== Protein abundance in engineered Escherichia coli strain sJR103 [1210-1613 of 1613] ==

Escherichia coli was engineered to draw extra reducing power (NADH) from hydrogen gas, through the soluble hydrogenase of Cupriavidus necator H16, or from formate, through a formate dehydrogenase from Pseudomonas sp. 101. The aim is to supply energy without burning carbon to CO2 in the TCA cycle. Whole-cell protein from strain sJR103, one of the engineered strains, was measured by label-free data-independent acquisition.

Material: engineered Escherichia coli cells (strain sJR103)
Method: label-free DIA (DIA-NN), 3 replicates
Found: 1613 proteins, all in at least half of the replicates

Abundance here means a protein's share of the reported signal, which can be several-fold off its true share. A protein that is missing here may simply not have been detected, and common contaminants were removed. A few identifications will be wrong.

1210. truD, tRNA pseudouridine synthase D: 31 ppm
1211. mdaB, NADPH:quinone oxidoreductase MdaB: 31 ppm
1212. rlmN, Dual-specificity RNA methyltransferase RlmN: 31 ppm
1213. yciK, Uncharacterized oxidoreductase YciK: 31 ppm
1214. sbmC, DNA gyrase inhibitor: 31 ppm
1215. tusA, Sulfur carrier protein TusA: 31 ppm
1216. diaA, DnaA initiator-associating protein DiaA: 31 ppm
1217. rimJ, [Ribosomal protein uS5]-alanine N-acetyltransferase: 31 ppm
1218. epd, D-erythrose-4-phosphate dehydrogenase: 31 ppm
1219. hsdM, Type I restriction enzyme EcoKI methylase subunit: 31 ppm
1220. prpD, 2-methylcitrate dehydratase: 31 ppm
1221. tesA, Thioesterase 1/protease 1/lysophospholipase L1: 31 ppm
1222. hdeA, Acid stress chaperone HdeA: 31 ppm
1223. ybeY, Endoribonuclease YbeY: 30 ppm
1224. yggS, Pyridoxal phosphate homeostasis protein: 30 ppm
1225. nanA, N-acetylneuraminate lyase: 30 ppm
1226. sufB, Iron-sulfur cluster assembly protein SufB: 30 ppm
1227. ybdK, Putative glutamate--cysteine ligase 2: 30 ppm
1228. cca, Multifunctional CCA protein: 30 ppm
1229. yebY, Uncharacterized protein YebY: 29 ppm
1230. mnmG, tRNA uridine 5-carboxymethylaminomethyl modification enzyme MnmG: 29 ppm
1231. rph, Truncated inactive ribonuclease PH: 29 ppm
1232. gpmB, Probable phosphoglycerate mutase GpmB: 29 ppm
1233. hcxA, Hydroxycarboxylate dehydrogenase A: 29 ppm
1234. racR, DNA-binding transcriptional repressor RacR: 29 ppm
1235. murB, UDP-N-acetylenolpyruvoylglucosamine reductase: 29 ppm
1236. rlmM, Ribosomal RNA large subunit methyltransferase M: 29 ppm
1237. qorB, Quinone oxidoreductase 2: 29 ppm
1238. zntR, HTH-type transcriptional regulator ZntR: 29 ppm
1239. rpoN, RNA polymerase sigma-54 factor: 29 ppm
1240. dkgB, Methylglyoxal reductase DkgB: 28 ppm
1241. murF, UDP-N-acetylmuramoyl-tripeptide--D-alanyl-D-alanine ligase: 28 ppm
1242. eptC, Phosphoethanolamine transferase EptC: 28 ppm
1243. fxsA, UPF0716 protein FxsA: 28 ppm
1244. yffB, Protein YffB: 28 ppm
1245. cydC, Glutathione/L-cysteine transport system ATP-binding/permease protein CydC: 28 ppm
1246. yfjW, Uncharacterized protein YfjW: 28 ppm
1247. baeR, Transcriptional regulatory protein BaeR: 28 ppm
1248. ispF, 2-C-methyl-D-erythritol 2,4-cyclodiphosphate synthase: 28 ppm
1249. rimO, Ribosomal protein uS12 methylthiotransferase RimO: 28 ppm
1250. yciF, Protein YciF: 28 ppm
1251. yqfB, N(4)-acetylcytidine amidohydrolase: 27 ppm
1252. ispH, 4-hydroxy-3-methylbut-2-enyl diphosphate reductase: 27 ppm
1253. tatA, Sec-independent protein translocase protein TatA: 27 ppm
1254. ygeA, Broad specificity amino-acid racemase YgeA: 27 ppm
1255. clsA, Cardiolipin synthase A: 27 ppm
1256. yejM, Inner membrane protein YejM: 27 ppm
1257. tap, Methyl-accepting chemotaxis protein IV: 27 ppm
1258. argR, Arginine repressor: 27 ppm
1259. bioH, Pimeloyl-[acyl-carrier protein] methyl ester esterase: 27 ppm
1260. gsk, Guanosine-inosine kinase: 26 ppm
1261. kdsD, Arabinose 5-phosphate isomerase KdsD: 26 ppm
1262. yafV, Omega-amidase YafV: 26 ppm
1263. dgcM, Diguanylate cyclase DgcM: 26 ppm
1264. yciW, Uncharacterized protein YciW: 26 ppm
1265. yjdN, Protein YjdN: 26 ppm
1266. fucI, L-fucose isomerase: 26 ppm
1267. rcnB, Nickel/cobalt homeostasis protein RcnB: 26 ppm
1268. ftsX, Cell division protein FtsX: 26 ppm
1269. yqjI, Transcriptional regulator YqjI: 26 ppm
1270. sad, Succinate semialdehyde dehydrogenase [NAD(P)+] Sad: 26 ppm
1271. phoQ, Sensor protein PhoQ: 26 ppm, seen in 2 of 3
1272. glpR, Glycerol-3-phosphate regulon repressor: 25 ppm
1273. yhdW, Putative amino-acid ABC transporter-binding protein YhdW: 25 ppm
1274. yqeF, Probable acetyl-CoA acetyltransferase: 25 ppm
1275. pxpC, 5-oxoprolinase subunit C: 25 ppm
1276. metC, Cystathionine beta-lyase MetC: 25 ppm
1277. yffS, Uncharacterized protein YffS: 25 ppm
1278. yebG, Uncharacterized protein YebG: 25 ppm
1279. mprA, Transcriptional repressor MprA: 25 ppm
1280. fadL, Long-chain fatty acid transport protein: 24 ppm, seen in 2 of 3
1281. ydeI, Uncharacterized protein YdeI: 24 ppm
1282. yjhU, Uncharacterized transcriptional regulator YjhU: 24 ppm
1283. nuoK, NADH-quinone oxidoreductase subunit K: 24 ppm
1284. nfsA, Oxygen-insensitive NADPH nitroreductase: 24 ppm
1285. lpxL, Lipid A biosynthesis lauroyltransferase: 24 ppm
1286. tsaB, tRNA threonylcarbamoyladenosine biosynthesis protein TsaB: 24 ppm
1287. nnr, Bifunctional NAD(P)H-hydrate repair enzyme Nnr: 23 ppm
1288. yfcE, Phosphodiesterase YfcE: 23 ppm
1289. nikA, Nickel-binding periplasmic protein: 23 ppm, seen in 2 of 3
1290. emrA, Multidrug export protein EmrA: 23 ppm
1291. apaG, Protein ApaG: 23 ppm
1292. ytfB, Cell division protein YtfB: 23 ppm
1293. glgX, Glycogen debranching enzyme: 23 ppm
1294. nikR, Nickel-responsive regulator: 23 ppm
1295. hisI, Histidine biosynthesis bifunctional protein HisIE: 23 ppm
1296. waaF, Lipopolysaccharide heptosyltransferase 2: 23 ppm
1297. yfcG, Disulfide-bond oxidoreductase YfcG: 23 ppm, seen in 2 of 3
1298. ychJ, UPF0225 protein YchJ: 23 ppm, seen in 2 of 3
1299. gutQ, Arabinose 5-phosphate isomerase GutQ: 23 ppm
1300. cysM, Cysteine synthase B: 22 ppm
1301. hexR, HTH-type transcriptional regulator HexR: 22 ppm
1302. truB, tRNA pseudouridine synthase B: 22 ppm
1303. yaiL, Uncharacterized protein YaiL: 22 ppm
1304. pdxY, Pyridoxal kinase PdxY: 22 ppm
1305. carA, Carbamoyl phosphate synthase small chain: 22 ppm
1306. ldcC, Constitutive lysine decarboxylase: 22 ppm
1307. yhhA, Uncharacterized protein YhhA: 22 ppm
1308. ldcA, Murein tetrapeptide carboxypeptidase: 22 ppm
1309. yaeP, UPF0253 protein YaeP: 22 ppm
1310. asmA, Protein AsmA: 21 ppm
1311. ravA, Regulatory ATPase RavA: 21 ppm
1312. yheO, Uncharacterized protein YheO: 21 ppm
1313. nlpE, Lipoprotein NlpE: 21 ppm
1314. pdxK, Pyridoxine/pyridoxal/pyridoxamine kinase: 21 ppm
1315. yodD, Uncharacterized protein YodD: 21 ppm
1316. yccX, Acylphosphatase: 21 ppm
1317. mlaE, Intermembrane phospholipid transport system permease protein MlaE: 21 ppm
1318. rseP, Regulator of sigma-E protease RseP: 21 ppm
1319. mukF, Chromosome partition protein MukF: 21 ppm
1320. purN, Phosphoribosylglycinamide formyltransferase: 21 ppm
1321. yigA, Uncharacterized protein YigA: 21 ppm
1322. cpxA, Sensor histidine kinase CpxA: 21 ppm
1323. hslR, Heat shock protein 15: 21 ppm
1324. hisA, 1-(5-phosphoribosyl)-5-[(5-phosphoribosylamino)methylideneamino] imidazole-4-carboxamide isomerase: 21 ppm
1325. anmK, Anhydro-N-acetylmuramic acid kinase: 21 ppm
1326. wecC, UDP-N-acetyl-D-mannosamine dehydrogenase: 20 ppm
1327. mqo, Malate:quinone oxidoreductase: 20 ppm
1328. yoaC, Uncharacterized protein YoaC: 20 ppm
1329. macA, Macrolide export protein MacA: 20 ppm
1330. rffG, dTDP-glucose 4,6-dehydratase 2: 20 ppm
1331. chbB, PTS system N,N'-diacetylchitobiose-specific EIIB component: 20 ppm
1332. tdk, Thymidine kinase: 20 ppm
1333. loiP, Metalloprotease LoiP: 19 ppm
1334. yohF, Uncharacterized oxidoreductase YohF: 19 ppm
1335. ybaK, Cys-tRNA(Pro)/Cys-tRNA(Cys) deacylase YbaK: 19 ppm
1336. focA, Formate channel FocA: 19 ppm
1337. ampE, Protein AmpE: 19 ppm
1338. ypeA, Acetyltransferase YpeA: 19 ppm
1339. yfaY, NMN amidohydrolase-like protein YfaY: 19 ppm
1340. exuR, Exu regulon transcriptional regulator: 19 ppm
1341. cueO, Multicopper oxidase CueO: 19 ppm
1342. nemA, N-ethylmaleimide reductase: 19 ppm
1343. ubiJ, Ubiquinone biosynthesis accessory factor UbiJ: 19 ppm
1344. narZ, Respiratory nitrate reductase 2 alpha chain: 19 ppm
1345. gppA, Guanosine-5'-triphosphate,3'-diphosphate pyrophosphatase: 19 ppm
1346. yceI, Protein YceI: 19 ppm
1347. nanR, HTH-type transcriptional repressor NanR: 19 ppm
1348. ugpQ, Glycerophosphodiester phosphodiesterase, cytoplasmic: 19 ppm
1349. narP, Nitrate/nitrite response regulator protein NarP: 19 ppm
1350. sstT, Serine/threonine transporter SstT: 19 ppm
1351. ymjA, Uncharacterized protein YmjA: 19 ppm
1352. mukE, Chromosome partition protein MukE: 18 ppm
1353. cmoB, tRNA U34 carboxymethyltransferase: 18 ppm
1354. iraP, Anti-adapter protein IraP: 18 ppm
1355. allR, HTH-type transcriptional repressor AllR: 18 ppm
1356. lgt, Phosphatidylglycerol--prolipoprotein diacylglyceryl transferase: 18 ppm
1357. rlmG, Ribosomal RNA large subunit methyltransferase G: 18 ppm
1358. gloB, Hydroxyacylglutathione hydrolase GloB: 18 ppm
1359. glnD, Bifunctional uridylyltransferase/uridylyl-removing enzyme: 18 ppm
1360. uvrC, UvrABC system protein C: 17 ppm
1361. lptG, Lipopolysaccharide export system permease protein LptG: 17 ppm
1362. pstB, Phosphate import ATP-binding protein PstB: 17 ppm
1363. yaiI, UPF0178 protein YaiI: 17 ppm
1364. trmD, tRNA (guanine-N(1)-)-methyltransferase: 17 ppm
1365. prkB, Probable phosphoribulokinase: 17 ppm
1366. mglA, Galactose/methyl galactoside import ATP-binding protein MglA: 17 ppm
1367. eutL, Bacterial microcompartment shell protein EutL: 17 ppm
1368. prfA, Peptide chain release factor RF1: 17 ppm
1369. ispU, Ditrans,polycis-undecaprenyl-diphosphate synthase ((2E,6E)-farnesyl-diphosphate specific): 17 ppm
1370. rimL, Ribosomal-protein-serine acetyltransferase: 17 ppm
1371. htrL, Protein HtrL: 17 ppm
1372. frdC, Fumarate reductase subunit C: 17 ppm
1373. yqjH, NADPH-dependent ferric-chelate reductase: 17 ppm
1374. pmrD, Signal transduction protein PmrD: 17 ppm
1375. yagE, Putative 2-dehydro-3-deoxy-D-gluconate aldolase YagE: 16 ppm, seen in 2 of 3
1376. malY, Protein MalY: 16 ppm
1377. ubiI, 2-octaprenylphenol hydroxylase: 16 ppm
1378. rbsA, Ribose import ATP-binding protein RbsA: 16 ppm
1379. matP, Macrodomain Ter protein: 16 ppm
1380. wecB, UDP-N-acetylglucosamine 2-epimerase: 16 ppm
1381. nagK, N-acetyl-D-glucosamine kinase: 16 ppm
1382. rbsK, Ribokinase: 16 ppm
1383. ftsP, Cell division protein FtsP: 16 ppm
1384. yheS, Probable ATP-binding protein YheS: 16 ppm
1385. ftsN, Cell division protein FtsN: 15 ppm
1386. malT, HTH-type transcriptional regulator MalT: 15 ppm
1387. tam, Trans-aconitate 2-methyltransferase: 15 ppm
1388. chaB, Putative cation transport regulator ChaB: 15 ppm
1389. ascG, HTH-type transcriptional regulator AscG: 15 ppm
1390. sbcB, Exodeoxyribonuclease I: 15 ppm
1391. moaD, Molybdopterin synthase sulfur carrier subunit: 15 ppm
1392. fliM, Flagellar motor switch protein FliM: 15 ppm
1393. speC, Constitutive ornithine decarboxylase: 15 ppm
1394. ydeJ, Protein YdeJ: 15 ppm
1395. livK, Leucine-specific-binding protein: 15 ppm, seen in 2 of 3
1396. yfdH, Prophage bactoprenol glucosyl transferase homolog: 15 ppm
1397. tmk, Thymidylate kinase: 15 ppm
1398. lptF, Lipopolysaccharide export system permease protein LptF: 15 ppm
1399. psiF, Phosphate starvation-inducible protein PsiF: 15 ppm
1400. glnP, Glutamine transport system permease protein GlnP: 15 ppm
1401. yacL, UPF0231 protein YacL: 15 ppm
1402. ydjY, Uncharacterized protein YdjY: 15 ppm, seen in 2 of 3
1403. queA, S-adenosylmethionine:tRNA ribosyltransferase-isomerase: 15 ppm
1404. lpxC, UDP-3-O-acyl-N-acetylglucosamine deacetylase: 15 ppm
1405. rnpA, Ribonuclease P protein component: 15 ppm
1406. nsrR, HTH-type transcriptional repressor NsrR: 15 ppm
1407. pldA, Phospholipase A1: 14 ppm
1408. yaaA, DNA-binding and peroxide stress resistance protein YaaA: 14 ppm
1409. astA, Arginine N-succinyltransferase: 14 ppm
1410. dppC, Dipeptide transport system permease protein DppC: 14 ppm
1411. mrcA, Penicillin-binding protein 1A: 14 ppm
1412. fepB, Ferric enterobactin-binding periplasmic protein FepB: 14 ppm
1413. lolC, Lipoprotein-releasing system transmembrane protein LolC: 14 ppm
1414. ttcA, tRNA-cytidine(32) 2-sulfurtransferase: 14 ppm
1415. bioD2, ATP-dependent dethiobiotin synthetase BioD 2: 14 ppm, seen in 2 of 3
1416. trmH, tRNA (guanosine(18)-2'-O)-methyltransferase: 14 ppm
1417. ycgL, Protein YcgL: 14 ppm
1418. apaH, Bis(5'-nucleosyl)-tetraphosphatase [symmetrical]: 14 ppm
1419. eutB, Ethanolamine ammonia-lyase large subunit: 14 ppm
1420. yeiE, Uncharacterized HTH-type transcriptional regulator YeiE: 14 ppm
1421. uhpA, Transcriptional regulatory protein UhpA: 14 ppm
1422. yqjK, Uncharacterized protein YqjK: 14 ppm
1423. djlA, Co-chaperone protein DjlA: 14 ppm
1424. ilvH, Acetolactate synthase isozyme 3 small subunit: 14 ppm
1425. sseB, Protein SseB: 14 ppm
1426. aas, Bifunctional protein Aas: 13 ppm
1427. uvrY, Response regulator UvrY: 13 ppm
1428. ypfH, Esterase YpfH: 13 ppm
1429. aidB, Putative acyl-CoA dehydrogenase AidB: 13 ppm
1430. spoT, Bifunctional (p)ppGpp synthase/hydrolase SpoT: 13 ppm
1431. ygiB, UPF0441 protein YgiB: 13 ppm
1432. copA, Copper-exporting P-type ATPase: 13 ppm
1433. selB, Selenocysteine-specific elongation factor: 13 ppm
1434. lysA, Diaminopimelate decarboxylase: 13 ppm
1435. yehS, Uncharacterized protein YehS: 13 ppm
1436. lysC, Lysine-sensitive aspartokinase 3: 13 ppm
1437. rffH, Glucose-1-phosphate thymidylyltransferase 2: 13 ppm
1438. cpxP, Periplasmic protein CpxP: 13 ppm, seen in 2 of 3
1439. tamA, Translocation and assembly module subunit TamA: 13 ppm
1440. malK, Maltose/maltodextrin import ATP-binding protein MalK: 12 ppm
1441. panZ, PanD regulatory factor: 12 ppm
1442. nadR, Trifunctional NAD biosynthesis/regulator protein NadR: 12 ppm
1443. xseA, Exodeoxyribonuclease 7 large subunit: 12 ppm
1444. waaG, Lipopolysaccharide glucosyltransferase WaaG: 12 ppm
1445. ispD, 2-C-methyl-D-erythritol 4-phosphate cytidylyltransferase: 12 ppm
1446. yggN, Uncharacterized protein YggN: 12 ppm
1447. yciH, Uncharacterized protein YciH: 12 ppm
1448. mreC, Cell shape-determining protein MreC: 12 ppm
1449. wecG, UDP-N-acetyl-D-mannosaminuronic acid transferase: 12 ppm, seen in 2 of 3
1450. elaA, Protein ElaA: 11 ppm
1451. gntR, HTH-type transcriptional regulator GntR: 11 ppm
1452. wbbJ, Putative lipopolysaccharide biosynthesis O-acetyl transferase WbbJ: 11 ppm
1453. dmsD, Tat proofreading chaperone DmsD: 11 ppm
1454. ykgF, Uncharacterized electron transport protein YkgF: 11 ppm
1455. minC, Septum site-determining protein MinC: 11 ppm
1456. sppA, Protease 4: 11 ppm
1457. ybbO, Uncharacterized oxidoreductase YbbO: 11 ppm
1458. avtA, Valine--pyruvate aminotransferase: 11 ppm
1459. ybbA, Uncharacterized ABC transporter ATP-binding protein YbbA: 11 ppm
1460. miaA, tRNA dimethylallyltransferase: 11 ppm
1461. yidQ, Uncharacterized protein YidQ: 11 ppm
1462. yjbQ, UPF0047 protein YjbQ: 11 ppm
1463. alsB, D-allose-binding periplasmic protein: 11 ppm
1464. dsbG, Thiol:disulfide interchange protein DsbG: 11 ppm
1465. mltB, Membrane-bound lytic murein transglycosylase B: 11 ppm
1466. phoA, Alkaline phosphatase: 11 ppm, seen in 2 of 3
1467. coaBC, Coenzyme A biosynthesis bifunctional protein CoaBC: 11 ppm
1468. ybhK, Putative gluconeogenesis factor: 11 ppm
1469. fadM, Long-chain acyl-CoA thioesterase FadM: 11 ppm, seen in 2 of 3
1470. cysC, Adenylyl-sulfate kinase: 10 ppm
1471. nadB, L-aspartate oxidase: 10 ppm
1472. yedE, Probable transporter YedE: 10 ppm
1473. nudJ, Phosphatase NudJ: 10 ppm, seen in 2 of 3
1474. yaeQ, Uncharacterized protein YaeQ: 10 ppm
1475. helD, DNA helicase IV: 10 ppm
1476. exuT, Hexuronate transporter: 10 ppm
1477. nanY, 2,7-anhydro-N-acetylneuraminate hydratase: 10 ppm
1478. qseB, Transcriptional regulatory protein QseB: 10 ppm
1479. murI, Glutamate racemase: 10 ppm
1480. speG, Spermidine N(1)-acetyltransferase: 9.7 ppm
1481. pqiB, Intermembrane transport protein PqiB: 9.6 ppm
1482. fucU, L-fucose mutarotase: 9.6 ppm
1483. mscL, Large-conductance mechanosensitive channel: 9.5 ppm, seen in 2 of 3
1484. btuR, Corrinoid adenosyltransferase: 9.5 ppm
1485. yraR, Putative NAD(P)-binding protein YraR: 9.5 ppm
1486. pgpC, Phosphatidylglycerophosphatase C: 9.4 ppm
1487. lpxB, Lipid-A-disaccharide synthase: 9.2 ppm
1488. zapD, Cell division protein ZapD: 9.1 ppm
1489. aroL, Shikimate kinase 2: 9.1 ppm
1490. ygiS, Probable deoxycholate-binding periplasmic protein YgiS: 9.1 ppm
1491. trpR, Trp operon repressor: 9 ppm
1492. yaeR, Uncharacterized protein YaeR: 8.9 ppm
1493. ptrB, Protease 2: 8.9 ppm
1494. trkA, Trk system potassium uptake protein TrkA: 8.9 ppm
1495. insL1/insL2/insL3, Putative transposase InsL for insertion sequence element IS186A: 8.8 ppm
1496. nlpI, Lipoprotein NlpI: 8.8 ppm
1497. rseA, Anti-sigma-E factor RseA: 8.7 ppm
1498. hsdR, Type I restriction enzyme EcoKI endonuclease subunit: 8.6 ppm
1499. glpD, Aerobic glycerol-3-phosphate dehydrogenase: 8.4 ppm, seen in 2 of 3
1500. hemH, Ferrochelatase: 8.4 ppm
1501. murQ, N-acetylmuramic acid 6-phosphate etherase: 8.3 ppm
1502. putP, Sodium/proline symporter: 8.3 ppm
1503. ynjB, Protein YnjB: 8.3 ppm
1504. ubiB, Probable protein kinase UbiB: 8.3 ppm
1505. recR, Recombination protein RecR: 8.2 ppm, seen in 2 of 3
1506. rhlE, ATP-dependent RNA helicase RhlE: 8.2 ppm
1507. narH, Respiratory nitrate reductase 1 beta chain: 8.1 ppm, seen in 2 of 3
1508. tamB, Translocation and assembly module subunit TamB: 7.8 ppm
1509. dusA, tRNA-dihydrouridine(20/20a) synthase: 7.6 ppm
1510. relB, Antitoxin RelB: 7.5 ppm
1511. yebE, Inner membrane protein YebE: 7.4 ppm
1512. pdxA, 4-hydroxythreonine-4-phosphate dehydrogenase: 7.3 ppm
1513. csiE, Stationary phase-inducible protein CsiE: 7.3 ppm
1514. iaaA, Isoaspartyl peptidase: 7.2 ppm
1515. ygiM, Uncharacterized protein YgiM: 7.1 ppm
1516. nudF, ADP-ribose pyrophosphatase: 7.1 ppm
1517. rnt, Ribonuclease T: 7.1 ppm
1518. mobA, Molybdenum cofactor guanylyltransferase: 7.1 ppm
1519. ybjI, 5-amino-6-(5-phospho-D-ribitylamino)uracil phosphatase YbjI: 7.1 ppm
1520. yccF, Inner membrane protein YccF: 7 ppm, seen in 2 of 3
1521. ybjS, Uncharacterized protein YbjS: 7 ppm
1522. rbbA, Ribosome-associated ATPase: 7 ppm, seen in 2 of 3
1523. frmB, S-formylglutathione hydrolase FrmB: 6.8 ppm
1524. bioD1, ATP-dependent dethiobiotin synthetase BioD 1: 6.8 ppm
1525. yiaJ, DNA-binding transcriptional repressor YiaJ: 6.7 ppm
1526. prpC, 2-methylcitrate synthase: 6.5 ppm, seen in 2 of 3
1527. lptC, Lipopolysaccharide export system protein LptC: 6.4 ppm, seen in 2 of 3
1528. waaU, Putative lipopolysaccharide heptosyltransferase 4: 6.4 ppm, seen in 2 of 3
1529. yiaD, Probable lipoprotein YiaD: 6.4 ppm
1530. rna, Ribonuclease I: 6.2 ppm
1531. yieP, Uncharacterized HTH-type transcriptional regulator YieP: 6 ppm
1532. purF, Amidophosphoribosyltransferase: 6 ppm
1533. lapB, Lipopolysaccharide assembly protein B: 6 ppm
1534. fumD, Fumarase D: 5.9 ppm
1535. yeiQ, Uncharacterized oxidoreductase YeiQ: 5.9 ppm
1536. narY, Respiratory nitrate reductase 2 beta chain: 5.5 ppm, seen in 2 of 3
1537. ycbJ, Uncharacterized protein YcbJ: 5.5 ppm
1538. mrr, Type IV methyl-directed restriction enzyme EcoKMrr: 5.4 ppm
1539. purK, N5-carboxyaminoimidazole ribonucleotide synthase: 5.4 ppm
1540. coaE, Dephospho-CoA kinase: 5.4 ppm, seen in 2 of 3
1541. yiiS, UPF0381 protein YiiS: 5.4 ppm
1542. nanM, N-acetylneuraminate epimerase: 5.3 ppm
1543. yddH, Uncharacterized protein YddH: 5.3 ppm, seen in 2 of 3
1544. ybaA, Uncharacterized protein YbaA: 5.3 ppm, seen in 2 of 3
1545. ydhS, Uncharacterized protein YdhS: 5.2 ppm
1546. glnE, Bifunctional glutamine synthetase adenylyltransferase/adenylyl-removing enzyme: 5 ppm, seen in 2 of 3
1547. secE, Protein translocase subunit SecE: 4.9 ppm, seen in 2 of 3
1548. ydgD, Uncharacterized serine protease YdgD: 4.9 ppm, seen in 2 of 3
1549. sdaC, Serine transporter SdaC: 4.9 ppm
1550. yegS, Lipid kinase YegS: 4.9 ppm
1551. yidR, Uncharacterized protein YidR: 4.8 ppm
1552. rarA, Replication-associated recombination protein A: 4.7 ppm
1553. yafC, Uncharacterized HTH-type transcriptional regulator YafC: 4.7 ppm
1554. idi, Isopentenyl-diphosphate Delta-isomerase: 4.7 ppm
1555. nadA, Quinolinate synthase: 4.6 ppm, seen in 2 of 3
1556. plsC, 1-acyl-sn-glycerol-3-phosphate acyltransferase: 4.6 ppm
1557. btsR, Transcriptional regulatory protein BtsR: 4.5 ppm
1558. gcvA, Glycine cleavage system transcriptional activator: 4.5 ppm
1559. yciT, Uncharacterized HTH-type transcriptional regulator YciT: 4.4 ppm, seen in 2 of 3
1560. ygeR, Uncharacterized lipoprotein YgeR: 4.3 ppm
1561. flu, Antigen 43: 4.2 ppm, seen in 2 of 3
1562. rlmF, Ribosomal RNA large subunit methyltransferase F: 4.1 ppm, seen in 2 of 3
1563. mmuM, Homocysteine S-methyltransferase: 3.9 ppm
1564. yjdJ, Uncharacterized protein YjdJ: 3.9 ppm
1565. yibA, Protein YibA: 3.9 ppm
1566. pspC, Phage shock protein C: 3.8 ppm, seen in 2 of 3
1567. waaA, 3-deoxy-D-manno-octulosonic acid transferase: 3.8 ppm
1568. birA, Bifunctional ligase/repressor BirA: 3.6 ppm
1569. ptrA, Protease 3: 3.6 ppm
1570. fetA, Probable iron export ATP-binding protein FetA: 3.5 ppm
1571. slmA, Nucleoid occlusion factor SlmA: 3.5 ppm, seen in 2 of 3
1572. mscK, Mechanosensitive channel MscK: 3.5 ppm
1573. cydD, Glutathione/L-cysteine transport system ATP-binding/permease protein CydD: 3.3 ppm, seen in 2 of 3
1574. yjgM, Uncharacterized N-acetyltransferase YjgM: 3.2 ppm
1575. pcm, Protein-L-isoaspartate O-methyltransferase: 3 ppm
1576. uidR, HTH-type transcriptional regulator UidR: 3 ppm
1577. aceK, Isocitrate dehydrogenase kinase/phosphatase: 2.8 ppm, seen in 2 of 3
1578. ybjD, Uncharacterized protein YbjD: 2.8 ppm, seen in 2 of 3
1579. allE, (S)-ureidoglycine aminohydrolase: 2.8 ppm
1580. fruK, 1-phosphofructokinase: 2.7 ppm, seen in 2 of 3
1581. rclA, Probable pyridine nucleotide-disulfide oxidoreductase RclA: 2.7 ppm
1582. pspF, Psp operon transcriptional activator: 2.6 ppm, seen in 2 of 3
1583. yqjC, Protein YqjC: 2.6 ppm, seen in 2 of 3
1584. rssB, Regulator of RpoS: 2.6 ppm
1585. yciE, Protein YciE: 2.5 ppm, seen in 2 of 3
1586. cysG, Siroheme synthase: 2.5 ppm, seen in 2 of 3
1587. menA, 1,4-dihydroxy-2-naphthoate octaprenyltransferase: 2.4 ppm, seen in 2 of 3
1588. yciA, Acyl-CoA thioester hydrolase YciA: 2.4 ppm, seen in 2 of 3
1589. coaD, Phosphopantetheine adenylyltransferase: 2.4 ppm, seen in 2 of 3
1590. yjcE, Uncharacterized Na(+)/H(+) exchanger YjcE: 2.3 ppm
1591. modE, DNA-binding transcriptional dual regulator ModE: 2.3 ppm
1592. yegU, Uncharacterized protein YegU: 2.3 ppm, seen in 2 of 3
1593. fhuE, Hydroxamate siderophore receptor FhuE: 2.3 ppm, seen in 2 of 3
1594. astB, N-succinylarginine dihydrolase: 2.2 ppm, seen in 2 of 3
1595. barA, Signal transduction histidine-protein kinase BarA: 2.2 ppm
1596. queE, 7-carboxy-7-deazaguanine synthase: 2.1 ppm, seen in 2 of 3
1597. hybO, Hydrogenase-2 small chain: 2.1 ppm, seen in 2 of 3
1598. dxr, 1-deoxy-D-xylulose 5-phosphate reductoisomerase: 2.1 ppm
1599. argH, Argininosuccinate lyase: 2.1 ppm
1600. yfhG, Uncharacterized protein YfhG: 2 ppm, seen in 2 of 3
1601. kdpE, KDP operon transcriptional regulatory protein KdpE: 2 ppm, seen in 2 of 3
1602. menD, 2-succinyl-5-enolpyruvyl-6-hydroxy-3-cyclohexene-1-carboxylate synthase: 1.9 ppm, seen in 2 of 3
1603. yfdI, Uncharacterized protein YfdI: 1.9 ppm, seen in 2 of 3
1604. mutL, DNA mismatch repair protein MutL: 1.8 ppm, seen in 2 of 3
1605. cyaA, Adenylate cyclase: 1.5 ppm, seen in 2 of 3
1606. mdtE, Multidrug resistance protein MdtE: 1.5 ppm, seen in 2 of 3
1607. ilvI, Acetolactate synthase isozyme 3 large subunit: 1.4 ppm, seen in 2 of 3
1608. mpaA, Murein peptide amidase A: 1.3 ppm, seen in 2 of 3
1609. envC, Murein hydrolase activator EnvC: 1.2 ppm, seen in 2 of 3
1610. ggaR, HTH-type transcriptional regulator GgaR: 1 ppm, seen in 2 of 3
1611. mdtK, Multidrug resistance protein MdtK: 0.78 ppm, seen in 2 of 3
1612. csqR, HTH-type transcriptional repressor CsqR: 0.77 ppm
1613. yecF, Uncharacterized protein YecF: 0.63 ppm, seen in 2 of 3